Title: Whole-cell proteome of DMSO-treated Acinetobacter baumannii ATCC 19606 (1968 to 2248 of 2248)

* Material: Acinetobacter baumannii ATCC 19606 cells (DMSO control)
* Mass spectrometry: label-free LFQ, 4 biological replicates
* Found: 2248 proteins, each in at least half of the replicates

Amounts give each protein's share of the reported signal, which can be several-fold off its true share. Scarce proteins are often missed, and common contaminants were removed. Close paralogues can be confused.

* HMPREF0010_01016 – 4HBT domain-containing protein [D0C8D6]: 8.6 ppm
* HMPREF0010_02565 – Uncharacterized protein [D0CCT5]: 8.5 ppm, detected in 3 of 4
* HMPREF0010_02103 – ADP-ribosylglycohydrolase [D0CBH3]: 8.5 ppm
* HMPREF0010_02289 – Transcriptional regulator, TetR family [D0CC09]: 8.5 ppm, detected in 3 of 4
* HMPREF0010_01120 – Type VI secretion protein, VC_A0111 family [D0C8P0]: 8.5 ppm
* HMPREF0010_01959 – Putative general secretion pathway protein C [D0CB29]: 8.5 ppm
* prmC – Release factor glutamine methyltransferase [D0C610]: 8.5 ppm
* hxlR – HTH-type transcriptional activator HxlR [D0CAM2]: 8.5 ppm
* HMPREF0010_01927 – Uncharacterized protein [D0CAZ7]: 8.4 ppm
* HMPREF0010_02433 – DNA-binding helix-turn-helix protein [D0CCF3]: 8.4 ppm
* HMPREF0010_02922 – Phage tail protein C-terminal domain-containing protein [D0CDU2]: 8.4 ppm
* HMPREF0010_00767 – ABC transporter, permease protein [D0C7N7]: 8.4 ppm
* HMPREF0010_03052 – Rieske [2Fe-2S] domain protein [D0CE72]: 8.3 ppm
* HMPREF0010_02448 – Signal peptide-containing protein [D0CCG8]: 8.3 ppm
* HMPREF0010_02270 – DUF7944 domain-containing protein [D0CBZ0]: 8.3 ppm
* HMPREF0010_03136 – Peptidase S24-like protein [D0CEF6]: 8.3 ppm
* HMPREF0010_03595 – DNA helicase [D0CFR5]: 8.2 ppm
* HMPREF0010_01032 – CoA-transferase family III protein [D0C8F2]: 8.2 ppm
* HMPREF0010_03732 – DNA replication protein [D0CG52]: 8.2 ppm
* HMPREF0010_03260 – Uncharacterized protein [D0CET0]: 8.2 ppm
* HMPREF0010_02819 – DUF218 domain-containing protein [D0CDI9]: 8.2 ppm
* HMPREF0010_03385 – Transcriptional regulator, TetR family [D0CF94]: 8.2 ppm
* HMPREF0010_00707 – Transcriptional regulator, TetR family [D0C7H7]: 8.1 ppm, detected in 3 of 4
* HMPREF0010_01316 – Uncharacterized protein [D0C9K3]: 8 ppm
* HMPREF0010_03486 – Thioredoxin [D0CFJ5]: 8 ppm
* HMPREF0010_03723 – Carboxyl transferase domain protein [D0CG43]: 8 ppm
* HMPREF0010_01274 – Flavoprotein family protein [D0C9G1]: 7.9 ppm
* HMPREF0010_00424 – Phospho-2-dehydro-3-deoxyheptonate aldolase [D0C6P4]: 7.9 ppm
* HMPREF0010_01585 – Uncharacterized protein [D0C927]: 7.9 ppm
* irlR – Transcriptional activator protein Irlr [D0C5U8]: 7.9 ppm
* HMPREF0010_01091 – Transcriptional regulator, AraC family [D0C8L1]: 7.9 ppm
* HMPREF0010_02472 – Cold-shock DNA-binding domain protein [D0CCJ2]: 7.9 ppm
* HMPREF0010_00592 – Response regulator receiver domain protein [D0C762]: 7.9 ppm
* HMPREF0010_01674 – Oxidoreductase, short chain dehydrogenase/reductase family protein [D0CA94]: 7.8 ppm
* HMPREF0010_00362 – HAD hydrolase, family IA, variant 3 [D0C6I2]: 7.8 ppm
* HMPREF0010_01974 – Transcriptional regulator, TetR family [D0CB44]: 7.7 ppm
* HMPREF0010_01345 – LysR substrate binding domain protein [D0C9N2]: 7.7 ppm
* HMPREF0010_00536 – LysR substrate binding domain protein [D0C706]: 7.6 ppm
* HMPREF0010_00074 – Uncharacterized protein [D0C5P4]: 7.6 ppm, detected in 3 of 4
* HMPREF0010_00506 – Oxidoreductase, short chain dehydrogenase/reductase family protein [D0C6X6]: 7.5 ppm, detected in 3 of 4
* HMPREF0010_03722 – Acyl-CoA dehydrogenase, C-terminal domain protein [D0CG42]: 7.5 ppm
* HMPREF0010_03006 – Peptidase, M48 family [D0CE26]: 7.4 ppm
* HMPREF0010_01812 – FimV N-terminal domain-containing protein [D0CAN2]: 7.3 ppm, detected in 3 of 4
* HMPREF0010_01931 – Peptide signal [D0CB01]: 7.3 ppm
* HMPREF0010_01533 – Uncharacterized protein [D0C8X5]: 7.3 ppm
* moaE – Molybdopterin converting factor, subunit 2 [D0C6E3]: 7.2 ppm, detected in 3 of 4
* HMPREF0010_01603 – Lipoprotein [D0C945]: 7.2 ppm
* HMPREF0010_02812 – Hpt domain protein [D0CDI2]: 7.1 ppm, detected in 3 of 4
* HMPREF0010_00406 – Inner membrane protein YqiJ OB-fold domain-containing protein [D0C6M6]: 7 ppm
* HMPREF0010_02875 – Uncharacterized protein [D0CDP5]: 7 ppm
* HMPREF0010_02655 – Acyl-CoA dehydrogenase, C-terminal domain protein [D0CD25]: 7 ppm
* queH – Epoxyqueuosine reductase QueH [D0C8M2]: 7 ppm, detected in 2 of 4
* HMPREF0010_01172 – Transcriptional regulator, AsnC family [D0C8U2]: 7 ppm, detected in 3 of 4
* HMPREF0010_00119 – N-acetyltransferase domain-containing protein [D0C5T9]: 6.9 ppm
* HMPREF0010_00741 – Transcriptional regulator, AraC family [D0C7L1]: 6.9 ppm
* HMPREF0010_03102 – Uncharacterized protein [D0CEC2]: 6.9 ppm
* D0CEA5 – Uncharacterized protein: 6.8 ppm
* HMPREF0010_00554 – Methylenetetrahydrofolate reductase (NAD(P)H) [D0C724]: 6.8 ppm
* HMPREF0010_00117 – Hydrolase, NUDIX family [D0C5T7]: 6.8 ppm
* LYS1 – Saccharopine dehydrogenase [D0C6W7]: 6.8 ppm
* HMPREF0010_00259 – Uncharacterized protein [D0C679]: 6.7 ppm
* ruvC – Crossover junction endodeoxyribonuclease RuvC [D0C7W8]: 6.7 ppm, detected in 3 of 4
* HMPREF0010_02794 – TonB-dependent receptor [D0CDG4]: 6.6 ppm
* quiC – 3-dehydroshikimate dehydratase [D0C6R9]: 6.6 ppm
* HMPREF0010_03005 – Rhs element Vgr protein [D0CE25]: 6.6 ppm
* HMPREF0010_00285 – Transcriptional regulator, LysR family [D0C6A5]: 6.5 ppm
* HMPREF0010_00098 – BOF domain-containing protein [D0C5R8]: 6.5 ppm, detected in 2 of 4
* HMPREF0010_01677 – DNA_pol_B_exo2 domain-containing protein [D0CA97]: 6.4 ppm, detected in 3 of 4
* phrB – Deoxyribodipyrimidine photo-lyase [D0CBT9]: 6.3 ppm, detected in 3 of 4
* HMPREF0010_02704 – Uncharacterized protein [D0CD74]: 6.3 ppm, detected in 3 of 4
* HMPREF0010_02966 – Putative phosphonate C-P lyase system protein PhnK [D0CDY6]: 6.3 ppm
* cas1 – CRISPR-associated endonuclease Cas1 [D0C9W4]: 6.2 ppm
* HMPREF0010_00053 – Putative esterase [D0C5M3]: 6.2 ppm
* HMPREF0010_02033 – Transcriptional regulator, MerR family [D0CBA3]: 6.2 ppm, detected in 3 of 4
* HMPREF0010_00532 – Transcriptional regulator, TetR family [D0C702]: 6.1 ppm, detected in 3 of 4
* HMPREF0010_02423 – Uncharacterized protein [D0CCE3]: 6.1 ppm, detected in 3 of 4
* gltT – Probable proton/glutamate-aspartate symporter [D0CAM9]: 6 ppm
* HMPREF0010_03242 – TonB-dependent siderophore receptor [D0CER2]: 6 ppm
* aroD – 3-dehydroquinate dehydratase [D0C6R8]: 6 ppm
* HMPREF0010_03540 – Transcriptional regulator, TetR family [D0CF74]: 5.9 ppm
* HMPREF0010_00491 – Transporter, major facilitator family protein [D0C6W1]: 5.9 ppm
* rpmE – 50S ribosomal protein L31 [D0CBZ8]: 5.9 ppm, detected in 3 of 4
* HMPREF0010_00780 – Transcriptional regulator, AraC family [D0C7Q0]: 5.9 ppm, detected in 3 of 4
* HMPREF0010_00928 – LysR substrate binding domain protein [D0C848]: 5.9 ppm
* HMPREF0010_03387 – RND transporter, HAE1/HME family, permease protein [D0CF96]: 5.8 ppm
* HMPREF0010_03113 – Uncharacterized protein [D0CED3]: 5.8 ppm, detected in 3 of 4
* HMPREF0010_00338 – FAD dependent oxidoreductase [D0C6F8]: 5.8 ppm
* HMPREF0010_02088 – Transcriptional regulator, TetR family [D0CBF8]: 5.7 ppm
* HMPREF0010_02621 – Transcriptional regulator, Rrf2 family [D0CCZ1]: 5.7 ppm, detected in 3 of 4
* HMPREF0010_03418 – DUF523 domain-containing protein [D0CFC7]: 5.7 ppm
* HMPREF0010_02182 – Uncharacterized protein [D0CBQ2]: 5.7 ppm
* HMPREF0010_00835 – NAGPA domain-containing protein [D0C7V5]: 5.7 ppm
* HMPREF0010_02293 – Siderophore-interacting FAD-binding domain protein [D0CC13]: 5.6 ppm
* HMPREF0010_02963 – ABC transporter, substrate-binding protein, family 5 [D0CDY3]: 5.6 ppm
* gspK – Type II secretion system protein K [D0C7R3]: 5.6 ppm
* HMPREF0010_01235 – Flavin reductase-like protein [D0C9C2]: 5.6 ppm
* HMPREF0010_00581 – Toxin-antitoxin system, toxin component, GNAT family [D0C751]: 5.5 ppm
* HMPREF0010_03337 – Site-specific recombinase, phage integrase family [D0CF07]: 5.5 ppm
* HMPREF0010_01348 – Hydrolase, alpha/beta domain protein [D0C9N5]: 5.5 ppm
* HMPREF0010_00621 – ABC transporter, ATP-binding protein [D0C791]: 5.5 ppm
* HMPREF0010_01278 – Transcriptional regulator, TetR family [D0C9G5]: 5.5 ppm
* HMPREF0010_03023 – HTH domain protein [D0CE43]: 5.4 ppm
* HMPREF0010_03720 – Putative acetyl-CoA carboxylase, biotin carboxylase subunit [D0CG40]: 5.4 ppm
* HMPREF0010_00327 – Transcriptional regulator, GntR family [D0C6E7]: 5.4 ppm
* HMPREF0010_02159 – SCP-like protein [D0CBM9]: 5.4 ppm
* HMPREF0010_02009 – Mg chelatase-like protein [D0CB79]: 5.3 ppm
* HMPREF0010_02308 – ABC transporter, ATP-binding protein [D0CC28]: 5.3 ppm, detected in 3 of 4
* HMPREF0010_02341 – Diguanylate cyclase (GGDEF) domain protein [D0CC61]: 5.3 ppm, detected in 3 of 4
* HMPREF0010_00553 – Hydrolase, NUDIX family [D0C723]: 5.3 ppm
* rnfB – Ion-translocating oxidoreductase complex subunit B [D0C905]: 5.2 ppm
* HMPREF0010_00927 – Isochorismatase family protein [D0C847]: 5.2 ppm, detected in 3 of 4
* HMPREF0010_00194 – Putative acetyl-coenzyme A synthetase [D0C614]: 5.2 ppm
* HMPREF0010_03590 – Replication terminator protein [D0CFR0]: 5.2 ppm, detected in 3 of 4
* HMPREF0010_00291 – Transcriptional regulator, TetR family [D0C6B1]: 5.2 ppm
* HMPREF0010_03382 – LysR substrate binding domain protein [D0CF91]: 5.2 ppm
* HMPREF0010_02712 – Uncharacterized protein [D0CD82]: 5.1 ppm
* cobP – Bifunctional adenosylcobalamin biosynthesis protein [D0C7I9]: 5.1 ppm
* pobR – p-hydroxybenzoate hydroxylase transcriptional activator [D0C6S6]: 5.1 ppm
* HMPREF0010_03081 – Uncharacterized protein [D0CEA1]: 5.1 ppm, detected in 3 of 4
* HMPREF0010_00224 – Pseudouridine synthase, RluA family [D0C644]: 5.1 ppm, detected in 3 of 4
* folB – 7,8-dihydroneopterin aldolase [D0C618]: 5 ppm
* HMPREF0010_00383 – Hydrolase, alpha/beta domain protein [D0C6K3]: 5 ppm, detected in 3 of 4
* HMPREF0010_03057 – Oxidoreductase, short chain dehydrogenase/reductase family protein [D0CE77]: 4.9 ppm
* HMPREF0010_01223 – Transcriptional regulator, TetR family [D0C9B0]: 4.9 ppm
* HMPREF0010_00584 – Uncharacterized protein [D0C754]: 4.9 ppm, detected in 3 of 4
* merR – Hg(II)-responsive transcriptional regulator [D0CE13]: 4.9 ppm, detected in 3 of 4
* HMPREF0010_03297 – Phospholipase C, phosphocholine-specific [D0CEW7]: 4.9 ppm, detected in 3 of 4
* HMPREF0010_01340 – Flavodoxin [D0C9M7]: 4.9 ppm, detected in 2 of 4
* HMPREF0010_03248 – Uncharacterized protein [D0CER8]: 4.8 ppm, detected in 3 of 4
* HMPREF0010_02758 – Dual specificity phosphatase, catalytic domain protein [D0CDC8]: 4.8 ppm, detected in 3 of 4
* HMPREF0010_02458 – SRA domain-containing protein [D0CCH8]: 4.8 ppm
* HMPREF0010_00713 – Probable membrane transporter protein [D0C7I3]: 4.7 ppm, detected in 3 of 4
* HMPREF0010_00246 – Uncharacterized protein [D0C666]: 4.7 ppm
* HMPREF0010_01522 – ABC transporter, ATP-binding protein [D0C8W4]: 4.7 ppm
* HMPREF0010_03749 – MobA/MobL family protein [D0CG69]: 4.7 ppm
* lpxK – Tetraacyldisaccharide 4-kinase [D0C7S2]: 4.6 ppm
* HMPREF0010_01230 – LysR substrate binding domain protein [D0C9B7]: 4.6 ppm
* HMPREF0010_02039 – Type 1 secretion C-terminal target domain (VC_A0849 subclass) [D0CBA9]: 4.6 ppm
* HMPREF0010_02185 – Uncharacterized protein [D0CBQ5]: 4.6 ppm, detected in 3 of 4
* HMPREF0010_02872 – Uncharacterized protein [D0CDP2]: 4.6 ppm, detected in 3 of 4
* HMPREF0010_02926 – DUF4258 domain-containing protein [D0CDU6]: 4.6 ppm, detected in 3 of 4
* HMPREF0010_00187 – LysR substrate binding domain protein [D0C607]: 4.6 ppm
* HMPREF0010_01109 – Serine-type D-Ala-D-Ala carboxypeptidase [D0C8M9]: 4.5 ppm
* HMPREF0010_01573 – Uncharacterized protein [D0C915]: 4.5 ppm
* gltK – Glutamate/aspartate transport system permease protein GltK [D0C805]: 4.4 ppm, detected in 2 of 4
* HMPREF0010_02979 – Uncharacterized protein [D0CDZ9]: 4.4 ppm
* HMPREF0010_00163 – Alpha-E domain-containing protein [D0C5Y3]: 4.4 ppm
* HMPREF0010_00641 – DUF3298 domain-containing protein [D0C7B1]: 4.4 ppm
* HMPREF0010_01737 – Uncharacterized protein [D0CAF7]: 4.3 ppm, detected in 3 of 4
* uppP – Undecaprenyl-diphosphatase [D0CDM2]: 4.3 ppm
* HMPREF0010_02240 – Acyl carrier protein [D0CBW0]: 4.3 ppm, detected in 3 of 4
* HMPREF0010_01277 – Transporter, major facilitator family protein [D0C9G4]: 4.3 ppm, detected in 3 of 4
* HMPREF0010_03398 – Transcriptional regulator, GntR family [D0CFA7]: 4.3 ppm
* gcvA – Glycine cleavage system transcriptional activator [D0C876]: 4.2 ppm
* rlpA – Endolytic peptidoglycan transglycosylase RlpA [D0CC82]: 4.2 ppm, detected in 3 of 4
* HMPREF0010_00507 – Oxidoreductase, short chain dehydrogenase/reductase family protein [D0C6X7]: 4.2 ppm, detected in 3 of 4
* HMPREF0010_00240 – Transcriptional regulatory protein, C-terminal domain protein [D0C660]: 4.2 ppm, detected in 3 of 4
* HMPREF0010_02693 – Hydrolase_4 domain-containing protein [D0CD63]: 4.2 ppm
* HMPREF0010_02500 – Uncharacterized protein [D0CCM0]: 4.2 ppm
* HMPREF0010_02497 – Putative cadmium, cobalt and zinc/H(+)-K(+) antiporter [D0CCL7]: 4.1 ppm
* HMPREF0010_03162 – Uncharacterized protein [D0CEI2]: 4.1 ppm
* HMPREF0010_00864 – LysR substrate binding domain protein [D0C7Y4]: 4.1 ppm
* HMPREF0010_03566 – Uncharacterized protein [D0CFN6]: 4 ppm, detected in 2 of 4
* HMPREF0010_00325 – Molybdopterin molybdenumtransferase [D0C6E5]: 4 ppm, detected in 2 of 4
* HMPREF0010_02801 – Uncharacterized protein [D0CDH1]: 4 ppm, detected in 3 of 4
* ppiC – Peptidylprolyl isomerase [D0CDG1]: 4 ppm, detected in 2 of 4
* HMPREF0010_00267 – Uncharacterized protein [D0C687]: 4 ppm, detected in 3 of 4
* HMPREF0010_03728 – Acyl-CoA dehydrogenase, C-terminal domain protein [D0CG48]: 3.9 ppm
* HMPREF0010_03436 – Uncharacterized protein [D0CFE5]: 3.8 ppm
* HMPREF0010_02043 – 6-O-methylguanine DNA methyltransferase, DNA binding domain protein [D0CBB3]: 3.7 ppm, detected in 3 of 4
* HMPREF0010_03482 – Putative urate catabolism protein [D0CFJ1]: 3.7 ppm
* HMPREF0010_00009 – Uncharacterized protein [D0C5H9]: 3.6 ppm, detected in 3 of 4
* HMPREF0010_00089 – Transcriptional regulator, LysR family [D0C5Q9]: 3.6 ppm
* HMPREF0010_01843 – LysR substrate binding domain protein [D0CAR3]: 3.5 ppm
* HMPREF0010_02752 – Metal-dependent hydrolase [D0CDC2]: 3.5 ppm
* HMPREF0010_02214 – Uncharacterized protein [D0CBT4]: 3.5 ppm, detected in 3 of 4
* HMPREF0010_03117 – Uncharacterized protein [D0CED7]: 3.5 ppm, detected in 3 of 4
* HMPREF0010_02853 – Transcriptional regulator, AraC family [D0CDM3]: 3.5 ppm, detected in 2 of 4
* HMPREF0010_01782 – DUF4105 domain-containing protein [D0CAK2]: 3.5 ppm, detected in 2 of 4
* HMPREF0010_02396 – Uncharacterized protein [D0CCB6]: 3.4 ppm
* HMPREF0010_02985 – Uncharacterized protein [D0CE05]: 3.4 ppm
* nnrD – ADP-dependent (S)-NAD(P)H-hydrate dehydratase [D0C7W9]: 3.3 ppm, detected in 3 of 4
* HMPREF0010_03109 – Uncharacterized protein [D0CEC9]: 3.3 ppm, detected in 3 of 4
* D0C918 – Uncharacterized protein: 3.3 ppm, detected in 2 of 4
* HMPREF0010_00457 – Transcriptional regulator, LysR family [D0C6S7]: 3.3 ppm
* vsr – DNA mismatch endonuclease Vsr [D0C733]: 3.3 ppm
* HMPREF0010_00620 – 2,3-dihydroxybenzoate-2,3-dehydrogenase [D0C790]: 3.3 ppm, detected in 3 of 4
* HMPREF0010_03564 – SLT domain-containing protein [D0CFN4]: 3.3 ppm
* HMPREF0010_01749 – DUF2846 domain-containing protein [D0CAG9]: 3.3 ppm
* benM – HTH-type transcriptional regulator BenM [D0CFV7]: 3.3 ppm
* HMPREF0010_01289 – Uncharacterized protein [D0C9H6]: 3.2 ppm, detected in 3 of 4
* HMPREF0010_00038 – Methyltransferase, YaeB family [D0C5K8]: 3.2 ppm, detected in 2 of 4
* thiS – Thiamine biosynthesis protein ThiS [D0C5N3]: 3.2 ppm, detected in 2 of 4
* HMPREF0010_02923 – Uncharacterized protein [D0CDU3]: 3.2 ppm, detected in 3 of 4
* ureC – Urease subunit alpha [D0C8Z3]: 3.1 ppm, detected in 3 of 4
* HMPREF0010_03234 – LysR substrate binding domain protein [D0CEQ4]: 3.1 ppm, detected in 3 of 4
* HMPREF0010_01237 – Uncharacterized protein [D0C9C4]: 3.1 ppm, detected in 2 of 4
* HMPREF0010_00282 – Transcriptional regulator, AsnC family [D0C6A2]: 3.1 ppm, detected in 3 of 4
* HMPREF0010_00882 – Transcriptional regulator, AsnC family [D0C802]: 3.1 ppm, detected in 2 of 4
* HMPREF0010_00731 – Siderophore biosynthesis protein, IucA/IucC family [D0C7K1]: 3.1 ppm
* fdhD – Sulfur carrier protein FdhD [D0CBG2]: 3 ppm
* HMPREF0010_02071 – Efflux pump membrane transporter [D0CBE1]: 3 ppm
* HMPREF0010_03219 – Polyketide cyclase/dehydrase [D0CEN9]: 3 ppm, detected in 3 of 4
* HMPREF0010_01572 – 5-formyltetrahydrofolate cyclo-ligase [D0C914]: 2.9 ppm, detected in 2 of 4
* HMPREF0010_00706 – Auxiliary transport protein, membrane fusion protein (MFP) family protein [D0C7H6]: 2.9 ppm, detected in 3 of 4
* garD – Galactarate dehydratase [D0CE54]: 2.9 ppm, detected in 3 of 4
* HMPREF0010_00149 – Uncharacterized protein [D0C5W9]: 2.8 ppm, detected in 2 of 4
* D0CEA3 – Uncharacterized protein: 2.8 ppm, detected in 2 of 4
* recF – DNA replication and repair protein RecF [D0CG09]: 2.8 ppm, detected in 2 of 4
* HMPREF0010_00530 – Auxiliary transport protein, membrane fusion protein (MFP) family protein [D0C700]: 2.8 ppm, detected in 3 of 4
* HMPREF0010_03051 – 2Fe-2S iron-sulfur cluster binding domain protein [D0CE71]: 2.8 ppm, detected in 2 of 4
* HMPREF0010_01704 – Diguanylate cyclase (GGDEF) domain protein [D0CAC4]: 2.7 ppm
* HMPREF0010_02376 – DUF3799 domain-containing protein [D0CC96]: 2.7 ppm, detected in 2 of 4
* HMPREF0010_00695 – Uncharacterized protein [D0C7G5]: 2.7 ppm, detected in 2 of 4
* HMPREF0010_02287 – Uncharacterized protein [D0CC07]: 2.7 ppm, detected in 3 of 4
* HMPREF0010_02248 – LysR substrate binding domain protein [D0CBW8]: 2.6 ppm, detected in 3 of 4
* HMPREF0010_02356 – Uncharacterized protein [D0CC76]: 2.6 ppm, detected in 3 of 4
* HMPREF0010_03386 – Efflux transporter, RND family, MFP subunit [D0CF95]: 2.6 ppm, detected in 2 of 4
* HMPREF0010_00043 – ATPase/histidine kinase/DNA gyrase B/HSP90 domain protein [D0C5L3]: 2.5 ppm, detected in 3 of 4
* HMPREF0010_00816 – Uncharacterized protein [D0C7T6]: 2.5 ppm, detected in 3 of 4
* HMPREF0010_03121 – Uncharacterized protein [D0CEE1]: 2.5 ppm
* HMPREF0010_00772 – TonB-dependent receptor [D0C7P2]: 2.5 ppm, detected in 3 of 4
* aroQ – 3-dehydroquinate dehydratase [D0C6D0]: 2.4 ppm, detected in 2 of 4
* HMPREF0010_03468 – Rhs element Vgr protein [D0CFH7]: 2.4 ppm
* HMPREF0010_00185 – 17 kDa surface antigen family protein [D0C605]: 2.3 ppm, detected in 2 of 4
* oprB – Porin [D0C6S0]: 2.3 ppm
* HMPREF0010_03355 – Uncharacterized protein [D0CF25]: 2.3 ppm, detected in 2 of 4
* HMPREF0010_01196 – Outer membrane insertion signal domain protein [D0C983]: 2.3 ppm
* HMPREF0010_03047 – p-hydroxycinnamoyl CoA hydratase/lyase [D0CE67]: 2.2 ppm, detected in 3 of 4
* HMPREF0010_02013 – Uncharacterized protein [D0CB83]: 2.2 ppm
* HMPREF0010_03204 – Uncharacterized protein [D0CEM4]: 2.2 ppm, detected in 2 of 4
* HMPREF0010_02161 – MJ0570-related uncharacterized domain protein [D0CBN1]: 2.1 ppm, detected in 3 of 4
* HMPREF0010_00862 – Permease, cytosine/purine, uracil, thiamine, allantoin family [D0C7Y2]: 2.1 ppm, detected in 2 of 4
* HMPREF0010_01799 – Uncharacterized protein [D0CAL9]: 2.1 ppm
* HMPREF0010_03082 – Uncharacterized protein [D0CEA2]: 2.1 ppm, detected in 2 of 4
* HMPREF0010_02041 – Bacterial capsule synthesis protein [D0CBB1]: 2 ppm, detected in 3 of 4
* argP – Transcriptional regulator, ArgP family [D0CDX3]: 2 ppm, detected in 2 of 4
* HMPREF0010_03469 – Glycoside hydrolase family 19 [D0CFH8]: 2 ppm, detected in 2 of 4
* HMPREF0010_00090 – Beta-alanine--pyruvate transaminase [D0C5R0]: 2 ppm, detected in 2 of 4
* HMPREF0010_00010 – Uncharacterized protein [D0C5I0]: 2 ppm, detected in 2 of 4
* HMPREF0010_03340 – DUF676 domain-containing protein [D0CF10]: 2 ppm, detected in 2 of 4
* ureA – Urease subunit gamma [D0C8Z1]: 1.9 ppm, detected in 3 of 4
* HMPREF0010_01443 – Uncharacterized protein [D0C9Y0]: 1.9 ppm, detected in 2 of 4
* HMPREF0010_00336 – SHOCT domain-containing protein [D0C6F6]: 1.9 ppm, detected in 2 of 4
* xdhA – Xanthine dehydrogenase, small subunit [D0CC40]: 1.8 ppm, detected in 2 of 4
* HMPREF0010_03594 – Uncharacterized protein [D0CFR4]: 1.8 ppm, detected in 2 of 4
* HMPREF0010_02542 – VWA domain-containing protein [D0CCR2]: 1.7 ppm, detected in 2 of 4
* HMPREF0010_03324 – Transcriptional regulator, ArsR family [D0CEZ4]: 1.7 ppm, detected in 2 of 4
* HMPREF0010_03030 – SMI1/KNR4 family protein [D0CE50]: 1.6 ppm, detected in 2 of 4
* HMPREF0010_01448 – LysR substrate binding domain protein [D0C9Y5]: 1.6 ppm, detected in 3 of 4
* HMPREF0010_02753 – Transcriptional regulator, AraC family [D0CDC3]: 1.6 ppm, detected in 3 of 4
* HMPREF0010_01045 – LysR substrate binding domain protein [D0C8G5]: 1.6 ppm, detected in 3 of 4
* HMPREF0010_02570 – Methyltransferase domain protein [D0CCU0]: 1.6 ppm, detected in 2 of 4
* HMPREF0010_00088 – Protein kinase domain-containing protein [D0C5Q8]: 1.5 ppm, detected in 2 of 4
* HMPREF0010_00542 – Carboxymuconolactone decarboxylase family protein [D0C712]: 1.5 ppm, detected in 2 of 4
* HMPREF0010_01063 – LysR substrate binding domain protein [D0C8I3]: 1.4 ppm, detected in 2 of 4
* HMPREF0010_02614 – NAD dependent epimerase/dehydratase family protein [D0CCY4]: 1.4 ppm, detected in 2 of 4
* HMPREF0010_02703 – PHP domain protein [D0CD73]: 1.4 ppm, detected in 2 of 4
* HMPREF0010_01619 – HeH domain-containing protein [D0C961]: 1.3 ppm, detected in 2 of 4
* dinB – DNA polymerase IV [D0CB98]: 1.3 ppm, detected in 2 of 4
* HMPREF0010_02670 – Transcriptional regulator, AraC family [D0CD40]: 1.3 ppm, detected in 2 of 4
* lpxH – UDP-2,3-diacylglucosamine hydrolase [D0C652]: 1.3 ppm, detected in 2 of 4
* queG – Epoxyqueuosine reductase [D0C7X0]: 1.3 ppm, detected in 2 of 4
* HMPREF0010_03727 – Transcriptional regulator, TetR family [D0CG47]: 1.3 ppm, detected in 2 of 4
* HMPREF0010_01450 – Rhs element Vgr protein [D0C9Y7]: 1.2 ppm, detected in 2 of 4
* HMPREF0010_03430 – Uncharacterized protein [D0CFD9]: 1.2 ppm, detected in 2 of 4
* HMPREF0010_00540 – Transcriptional regulator AraC N-terminal domain protein [D0C710]: 1.2 ppm, detected in 2 of 4
* HMPREF0010_01070 – Sel1 repeat protein [D0C8J0]: 1.2 ppm, detected in 2 of 4
* HMPREF0010_00725 – PepSY domain protein [D0C7J5]: 1.2 ppm, detected in 2 of 4
* HMPREF0010_03306 – Uncharacterized protein [D0CEX6]: 1.1 ppm, detected in 2 of 4
* HMPREF0010_01618 – Coat protein [D0C960]: 1.1 ppm, detected in 2 of 4
* HMPREF0010_02445 – LysR substrate binding domain protein [D0CCG5]: 1.1 ppm, detected in 2 of 4
* pcaC – 4-carboxymuconolactone decarboxylase [D0C6R5]: 1 ppm, detected in 2 of 4
* HMPREF0010_00428 – SnoaL-like domain-containing protein [D0C6P8]: 0.92 ppm, detected in 2 of 4
* hemD – Uroporphyrinogen-III synthase [D0CB35]: 0.88 ppm, detected in 2 of 4
* HMPREF0010_00527 – LysR substrate binding domain protein [D0C6Z7]: 0.79 ppm, detected in 2 of 4
* HMPREF0010_00004 – Arc-like DNA-binding protein [D0C5H4]: 0.79 ppm, detected in 2 of 4
* HMPREF0010_00607 – Phospholipase D domain protein [D0C777]: 0.39 ppm, detected in 2 of 4
* HMPREF0010_03356 – Uncharacterized protein [D0CF26]: 0.17 ppm, detected in 3 of 4
* rpsL – 30S ribosomal protein S12 [D0C9P6]: 0.14 ppm
* HMPREF0010_02579 – Uncharacterized protein [D0CCU9]: 0.022 ppm, detected in 3 of 4